== AGO1 (Argonaute-1, isoform A) in Drosophila melanogaster [Q32KD4] ==

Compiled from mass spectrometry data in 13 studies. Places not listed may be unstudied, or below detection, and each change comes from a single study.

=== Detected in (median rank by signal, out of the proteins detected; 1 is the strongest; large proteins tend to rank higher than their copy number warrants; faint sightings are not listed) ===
- S2R+ cells	rank 890 of 4200 (1 study)
- head	rank 1200 of 5300 (3 studies, 1100 to 1500)
- whole body	rank 1300 of 4900 (2 studies, 460 to 2200)
- prepupa	rank 2100 of 6900 (1 study)
- larva	rank 2200 of 5100 (2 studies, 2200 to 2300)
- midgut	rank 1700 of 2400 (1 study)
- testis	rank 3000 of 5700 (1 study)

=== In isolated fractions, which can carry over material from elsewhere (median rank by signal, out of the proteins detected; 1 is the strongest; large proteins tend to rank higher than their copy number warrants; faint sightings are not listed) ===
- Kc167 cells, nucleus	rank 700 of 3600 (1 study)

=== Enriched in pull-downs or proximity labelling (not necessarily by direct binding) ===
- immunoprecipitates from synaptosome preparations of adult Drosophila melanogaster heads | anti-BRP immunoprecipitation vs IgG control | 12x (n=4)
- anti-GFP pull-downs from ovaries of transgenic Drosophila melanogaster flies | Hrp48-GFP pull-down vs GFP alone | quantified only in Hrp48 (n=3)
- anti-dCoREST pull-downs from nuclear extracts of Drosophila melanogaster S2 cells | anti-dCoREST pull-down vs IgG control | quantified only in anti-dCoREST (n=4)